== Esterase, putative (PF3D7_1038900), Plasmodium falciparum ==

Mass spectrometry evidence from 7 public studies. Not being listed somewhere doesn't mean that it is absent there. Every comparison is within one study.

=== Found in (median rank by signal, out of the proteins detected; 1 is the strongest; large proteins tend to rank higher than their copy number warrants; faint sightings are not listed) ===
- stage V gametocytes: rank 560 of 2300 (1 study)
- gametocytes: rank 1100 of 4300 (1 study)
- cultured cells: rank 2000 of 3800 (2 studies, 1500 to 2400)
- asexual blood stage (Plasmodium falciparum with Homo sapiens): rank 2600 of 5900 (1 study)

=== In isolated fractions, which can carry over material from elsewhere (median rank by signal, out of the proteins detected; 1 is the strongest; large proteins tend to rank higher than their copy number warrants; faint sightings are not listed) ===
- gametocytes, 35-45% sucrose fraction: rank 110 of 1700 (1 study)
- gametocytes, 45-60% sucrose fraction: rank 120 of 1700 (1 study)
- gametocytes, 25-35% sucrose fraction: rank 180 of 1600 (1 study)

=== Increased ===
- GD1 knockout vs wild type, day 3, in Plasmodium falciparum gametocytes in cultured human red blood cells: 1.6× (n=5)
- GD1 knockout vs wild type, day 5, in Plasmodium falciparum gametocytes in cultured human red blood cells: 1.7× (n=5)

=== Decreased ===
- GID1 knockout vs wild type, in Plasmodium falciparum parasites in cultured human red blood cells, whole cell lysate: 1.7× (n=5)
- GID2 knockout vs wild type, in Plasmodium falciparum parasites in cultured human red blood cells, whole cell lysate: 2.1× (n=5)

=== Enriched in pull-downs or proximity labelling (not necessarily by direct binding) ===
- Sal alk probe pull-down vs DMSO vehicle, in streptavidin pull-downs of click-labelled lysates from Plasmodium falciparum W2 blood-stage parasites: quantified only in Sal alk probe (n=3, technical repeats)
- JB-159 probe pull-down vs DMSO without probe, in streptavidin pull-downs from Plasmodium falciparum 3D7 parasite lysates: 3.6× (n=3)
- JB-160 probe pull-down vs DMSO without probe, in streptavidin pull-downs from Plasmodium falciparum 3D7 parasite lysates: 3.8× (n=3)